**Uracil phosphoribosyltransferase homolog (UPRT), Homo sapiens**

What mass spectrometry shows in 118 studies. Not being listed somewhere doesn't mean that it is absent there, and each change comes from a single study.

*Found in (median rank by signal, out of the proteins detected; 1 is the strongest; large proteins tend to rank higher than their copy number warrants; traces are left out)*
• SUP-T1 cells  no. 1200 of 3100 (1 study)
• 2-cell embryo  no. 1800 of 6100 (1 study)
• germinal vesicle oocytes  no. 2000 of 6000 (1 study)
• IMR-90 cells  no. 3200 of 8800 (1 study)
• MDA-MB-231 cells  no. 3100 of 7900 (4 studies, 1200 to 5500)
• THP-1 cells  no. 3000 of 5700 (2 studies, 1000 to 4900)
• sperm  no. 3500 of 6800 (2 studies, 2400 to 4500)
• HEK293 cells  no. 3900 of 8000 (4 studies, 3400 to 6400)
• SW1463 cells  no. 4100 of 8600 (1 study)
• HAP1 cells  no. 4000 of 8500 (2 studies, 3200 to 4900)
• Calu-3 cells (Homo sapiens with Severe acute respiratory syndrome coronavirus 2)  no. 2800 of 4000 (1 study)
• blastocyst  no. 3300 of 5800 (1 study)
• iPSC-derived dopaminergic neurons  no. 4200 of 8800 (1 study)
• iPSC-derived cardiomyocytes  no. 3800 of 6500 (3 studies, 2300 to 6700)
• MFM223 and MDA-MB-231 cells  no. 4000 of 6900 (1 study)
• HepG2 cells  no. 4300 of 8200 (1 study)
• myotubes  no. 3300 of 4800 (1 study)
• lymphoma cell lines  no. 4600 of 9100 (1 study)
• BT-474 cells  no. 4400 of 8000 (2 studies, 3700 to 5100)
• OECM-1 cells  no. 4000 of 6700 (1 study)
• THP-1 macrophages (Homo sapiens with Vaccinia virus)  no. 4100 of 7200 (1 study)
• SW480 cells  no. 4500 of 8500 (1 study)
• K562 cells  no. 4500 of 8200 (3 studies, 4200 to 5700)
• RKO cells  no. 3900 of 5900 (1 study)
• thoracic aorta  no. 4200 of 6800 (1 study)
• MIA PaCa-2 cells  no. 4700 of 8600 (1 study)
• microglia  no. 4300 of 7200 (1 study)
• THP-1 macrophages  no. 4300 of 7100 (1 study)
• LNCaP cells  no. 4500 of 7600 (2 studies, 4000 to 5000)
• breast  no. 4400 of 7300 (1 study)
• PC-3 cells  no. 4500 of 7600 (3 studies, 3800 to 5400)
• prefrontal cortex  no. 4800 of 8500 (1 study)
• MOLT-4 cells  no. 4100 of 6100 (1 study)
• mesenchymal stem cells  no. 4200 of 6300 (1 study)
• SK-MEL-28 cells  no. 5500 of 11000 (1 study)
• T-ALL cells  no. 4600 of 7500 (1 study)
• HEK293T cells  no. 4800 of 8100 (9 studies, middle half 4500 to 5600)
• Flp-In T-REx 293 cells  no. 4900 of 8300 (1 study)
• myocardium  no. 4100 of 6000 (1 study)
• fibroblasts (Homo sapiens with human cytomegalovirus)  no. 4300 of 6600 (1 study)
• BT-549 cells  no. 4600 of 7500 (1 study)
• glioblastoma cells  no. 5000 of 8700 (2 studies, 4800 to 5200)
• NCI-H2030 cells  no. 4300 of 6200 (1 study)
• melanoma cells  no. 4700 of 7400 (1 study)
• Ramos cells  no. 4400 of 6600 (1 study)
• cervical squamous cell carcinoma cells  no. 4300 of 6300 (1 study)
• induced neurons  no. 5200 of 8700 (2 studies, 4300 to 6000)
• embryoid bodies  no. 5400 of 9500 (1 study)
• QBI-293 cells  no. 4700 of 7000 (1 study)
• glioma stem cells  no. 4700 of 7000 (1 study)
• Merkel cell carcinoma xenograft tumor (Homo sapiens with Mus musculus)  no. 5900 of 11000 (1 study)
• prostate cancer cells  no. 5600 of 9600 (1 study)
• OPM-2 cells  no. 5100 of 8100 (1 study)
• pancreatic neuroendocrine neoplasm  no. 4700 of 7000 (1 study)
• placenta barrier model  no. 4800 of 7000 (1 study)
• NCI-H660 cells  no. 5600 of 9500 (1 study)
• iPSC-derived macrophages  no. 5500 of 9100 (1 study)
• OCI-Ly1 cells  no. 5200 of 7900 (1 study)
• MDA-MB-468 cells  no. 5500 of 8800 (2 studies, 4300 to 6600)
• induced pluripotent stem cells  no. 5200 of 7900 (5 studies, 4000 to 5700)
• SW620 cells  no. 5000 of 7200 (1 study)
• A549 cells  no. 5300 of 8000 (6 studies, 3800 to 6100)
• mobilized peripheral blood CD34+ cells  no. 5400 of 8300 (1 study)
• medulloblastoma  no. 5400 of 8200 (1 study)
• leukemic stem/progenitor cells  no. 5300 of 7800 (1 study)
• MM.1S cells  no. 5300 of 7600 (2 studies, 4900 to 5700)
• medulloblastoma tumor  no. 5500 of 8300 (1 study)
• MAST109 cells  no. 5600 of 8700 (1 study)
• NCI-H929 cells  no. 5600 of 8500 (1 study)
• HMy2.C1R cells  no. 5300 of 7700 (1 study)
• HEK293 Flp-In cells  no. 5600 of 8400 (1 study)
• embryonic stem cells  no. 5800 of 9000 (3 studies, 4900 to 5800)
• HCT116 cells  no. 6500 of 11000 (1 study)
• Jurkat cells  no. 5800 of 8400 (3 studies, 4000 to 6100)
• JJN-3 cells  no. 5800 of 8400 (1 study)
• Mast97 cells  no. 6000 of 8700 (1 study)
• 1321N1 cells  no. 6600 of 11000 (1 study)
• foreskin fibroblasts  no. 6100 of 9000 (1 study)
• LS180 cells  no. 6700 of 11000 (1 study)
• T-REx-293 cells  no. 6200 of 8900 (1 study)
• Huh7 cells  no. 7600 of 11000 (1 study)

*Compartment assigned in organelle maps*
• cytosol  HEK293 cells, SGBS adipocytes
• cytosol, including cytoskeleton  HCC827 cells

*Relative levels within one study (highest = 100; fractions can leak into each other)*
• haematopoietic and lymphoid cancer cell lines 100, thyroid cancer cells 88, prostate cancer cell lines 74, breast cancer cell lines 69, down to biliary tract cancer cell lines 20
• HCC1569 cells 100, HCC1187 cells 93, BT-549 cells 75, HCC1954 cells 73, down to HCC70 cells 39
• HCC1419 cells 100, HCC1143 cells 78, HCC38 cells 77, T47D cells 66, down to BT-20 cells 43
• KARPAS-45 cells 100, BE-13 cells 93, P12-ICHIKAWA cells 93, Kasumi-10 cells 89, down to Kasumi-2 cells 49
• SNU-182 cells 100, PLC/PRF/5 cells 100, HLF cells 89, HLE cells 86, down to HepG2 cells 21
• SNU-182 cells 100, PLC/PRF/5 cells 100, HLF cells 89, HLE cells 87, down to PH5CH-LTm cells 20

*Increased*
• cisplatin vs dimethylformamide vehicle — human A549 lung carcinoma cells — 1.7× (n=5)
• SARS-CoV-2 infection (24 h) vs uninfected — human A549-ACE2 cells — 1.4× (n=2)
• Ngn2-induced neurons (18 days) vs hiPSCs — human hiPSC-derived Ngn2-induced neurons vs human hiPSCs — 3.4× (n=2)
• day 7 of neuronal induction vs undifferentiated iPSCs — human iPSC-derived cells carrying doxycycline-inducible NGN2, cultured feeder-free — 1.7× (n=3)
• day 14 of neuronal induction vs undifferentiated iPSCs — human iPSC-derived cells carrying doxycycline-inducible NGN2, cultured feeder-free — 1.9× (n=3)
• LIN28A overexpression vs empty vector — human K562 cells stably transduced with a lentiviral vector — 1.6× (n=3)
• LNCaP prostate cancer cells vs benign RWPE-1 cells, both in MEM — human LNCaP prostate cancer cells vs human RWPE-1 benign prostate epithelial cells — 2× (n=3)
• long-term estrogen-deprived (LTED) cells in their own estrogen-free medium vs parental cells in normal medium — human MCF7 breast cancer cells — 1.7× (n=3)
• long-term estrogen deprivation vs parental regular medium — human MCF7 breast cancer cells — 1.9× (n=3)
• Zika virus Pf13 (48 h) vs mock-infected — human primary myoblasts from quadriceps muscle — quantified only in Pf13 48 h (n=3)
• day 10 vs day 1 of differentiation, with IGF1 — primary human myotubes differentiated in culture from skeletal muscle myoblasts in serum-free medium — 1.5× (n=4)
• BCL2 inhibitor (72 h) vs DMSO — human high-grade serous ovarian cancer cells — 2.1× (n=3)
• PC3 prostate cancer cells vs benign RWPE-1 cells, both in MEM — human PC3 prostate cancer cells vs human RWPE-1 benign prostate epithelial cells — 2.7× (n=3)
• day 8 vs day 0 of neuronal induction, 2D culture — human ReNcell neural stem cells differentiated into neurons — 1.4× (n=2)
• day 8 vs day 0 of neuronal induction, 3D culture — human ReNcell neural stem cells differentiated into neurons — 1.5× (n=2)
• day 18 vs day 0 of neuronal induction, 3D culture — human ReNcell neural stem cells differentiated into neurons — 1.5× (n=2)

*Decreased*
• invasive carcinoma vs FOXJ1-negative epithelium — laser-microdissected epithelial cells from human fallopian tube lesions and high-grade serous carcinoma — 1.7× (n=6)
• day 2 vs day 0 of neuronal differentiation — H9 human embryonic stem cells differentiating into induced neurons by NGN2 induction — 1.5× (n=2)
• day 4 vs day 0 of neuronal differentiation — H9 human embryonic stem cells differentiating into induced neurons by NGN2 induction — 1.7× (n=2)
• day 6 vs day 0 of neuronal differentiation — H9 human embryonic stem cells differentiating into induced neurons by NGN2 induction — 1.6× (n=2)
• chronic BRAF-inhibitor resistant vs parental, both DMSO-treated — human K029A melanoma cells — 1.6× (n=3)
• 500 nM brequinar (7 days) vs DMSO — human PaTu-8902 pancreatic cancer cells — 1.7× (n=3)
• 5 uM brequinar (7 days) vs DMSO — human PaTu-8902 pancreatic cancer cells — 1.6× (n=3)
• temozolomide for 6 days vs untreated — human U251 glioblastoma cells under continuous temozolomide treatment — 2.7× (n=5)
• temozolomide for 10 days vs untreated — human U251 glioblastoma cells under continuous temozolomide treatment — 1.9× (n=5)
• temozolomide for 13 days vs untreated — human U251 glioblastoma cells under continuous temozolomide treatment — 1.6× (n=5)

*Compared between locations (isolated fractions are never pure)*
• nucleus vs cytosol, resting cells — Homo sapiens CD4+ T cells — 4× lower (n=3)
• HLE cells vs PH5CH hepatocytes — Homo sapiens — 2.3× higher (n=3)